pdi-2 (Protein disulfide-isomerase 2), Caenorhabditis elegans

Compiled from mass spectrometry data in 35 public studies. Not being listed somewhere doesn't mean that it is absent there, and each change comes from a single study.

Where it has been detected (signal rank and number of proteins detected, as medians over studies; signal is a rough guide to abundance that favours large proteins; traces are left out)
  L4 larva | #16 of 3800 (2 studies, 15 to 17)
  larva | #16 of 3300 (1 study)
  whole animal | #31 of 4300 (5 studies, 13 to 67)
  young adult | #28 of 3000 (4 studies, 13 to 38)
  intestine | #28 of 2100 (1 study)
  dauer larva | #36 of 3100 (1 study)
  whole body | #48 of 3300 (10 studies, middle half 38 to 74)
  whole organism | #81 of 3800 (7 studies, 23 to 190)
  adult worm | #68 of 2100 (1 study)
  gonad | #100 of 2500 (1 study)
  embryo | #120 of 1900 (1 study)
  whole worm | #120 of 1400 (1 study)
  whole body (Caenorhabditis elegans with Salmonella enterica) | #59 of 320 (1 study)
  germline | #110 of 720 (1 study)

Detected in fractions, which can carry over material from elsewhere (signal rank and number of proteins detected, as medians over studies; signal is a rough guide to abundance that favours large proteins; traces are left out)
  L4 larva, mitochondria | #6 of 5900 (1 study)
  whole-animal lysate, soluble fraction | #33 of 4000 (1 study)
  larva, soluble fraction | #22 of 790 (1 study)
  whole animal, insoluble fraction | #99 of 3900 (1 study)
  whole animal, polysomes | #98 of 2900 (1 study)
  whole-animal lysate, insoluble fraction | #770 of 2700 (1 study)

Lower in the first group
  single whole adult Caenorhabditis elegans worms | adult day 10 vs adult day 1 | 3.8× (n=10)
  single whole adult Caenorhabditis elegans worms | adult day 5 vs adult day 1 | 2.7× (n=11)
  insoluble protein aggregates from Caenorhabditis elegans | day 6 vs day 0, wild type | 2.2× (n=3)
  insoluble fraction of lysate from non-synchronized hsp-17 deletion Caenorhabditis elegans heated at 37 °C | added Sip1 vs no added chaperone | 2.4× (n=4)
  whole adult C. elegans worms | day 15 vs day 1 of adulthood, wild type | 2.7× (n=4)
  whole adult Caenorhabditis elegans worms fed E. coli HT115 | adult day 12 vs adult day 2, both control RNAi | 2.1× (n=5)
  whole 4-day-old adult Caenorhabditis elegans EG1285 unc-47p::GFP GABAergic reporter worms | 200 µg/mL silica nanoparticles vs water mock control | 1.7× (n=6)

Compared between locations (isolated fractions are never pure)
  Caenorhabditis elegans | gonad vs intestine, single-worm tissue | 3.1× lower (n=6)
  Caenorhabditis elegans | gonad vs intestine, tissue pooled from five worms | 4.6× lower (n=4)
  Caenorhabditis elegans | gonad vs intestine | 6.6× lower (n=3)